## Plasmodium falciparum PF3D7_1414800 – Sm protein B

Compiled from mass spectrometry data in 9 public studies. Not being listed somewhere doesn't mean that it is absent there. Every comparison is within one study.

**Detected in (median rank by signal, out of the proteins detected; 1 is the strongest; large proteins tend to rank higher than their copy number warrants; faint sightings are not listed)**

* cultured cells (Plasmodium falciparum with Homo sapiens) [#320 of 2500 (1 study)]
* gametocytes [#600 of 4300 (1 study)]
* cultured cells [#640 of 3800 (2 studies, 610 to 670)]
* asexual blood stage (Plasmodium falciparum with Homo sapiens) [#840 of 5900 (1 study)]
* stage V gametocytes [#640 of 2300 (1 study)]

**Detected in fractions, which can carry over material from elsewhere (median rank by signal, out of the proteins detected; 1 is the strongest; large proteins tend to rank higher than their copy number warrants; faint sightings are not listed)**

* gametocytes, 45-60% sucrose fraction [#420 of 1700 (1 study)]

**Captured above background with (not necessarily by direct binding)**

* streptavidin pull-downs from Plasmodium falciparum PfPhIL1-BirA-GFP blood-stage parasites vs streptavidin pull-downs from Plasmodium falciparum 3D7 blood-stage parasites | PhIL1-BirA-GFP with biotin vs wild-type 3D7 with biotin | 2.1x (n=2)
* anti-GFP immunoprecipitates from soluble extracts of Plasmodium falciparum 3D7 late trophozoites and schizonts | GEXP15-HA-GFP IP vs parental strain IP | 14x (n=3)
* streptavidin pull-downs from schizont-stage Plasmodium falciparum NF54 parasites cultured in human erythrocytes | PfSAMS-GFP-BirA pull-down vs wild-type NF54 control pull-down | 3.2x (n=3)